Pseudomonas aeruginosa PA0793 (2-methylaconitate cis-trans isomerase PrpF)

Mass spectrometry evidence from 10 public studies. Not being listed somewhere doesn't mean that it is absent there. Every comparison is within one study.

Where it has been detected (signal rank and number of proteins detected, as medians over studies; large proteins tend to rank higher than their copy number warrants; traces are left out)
- cultured cells; rank 810 of 3100 (8 studies, middle half 750 to 1200)
- cultured cells (Pseudomonas aeruginosa with Pseudomonas phage WCHPA-P1); rank 980 of 3400 (1 study)
- cultured cells (Pseudomonas aeruginosa with Pseudomonas phage phiKZ); rank 1700 of 3000 (2 studies, 1400 to 2000)

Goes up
- oxaborole-resistant mutant 5 vs wild type — Pseudomonas aeruginosa cultured in LB medium to early stationary phase — 1.6-fold (n=4)

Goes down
- carbenicillin (4 h) vs untreated 4 h control — Pseudomonas aeruginosa clinical isolate LESB58 grown in cation-adjusted Mueller-Hinton broth — 2.6-fold (n=4)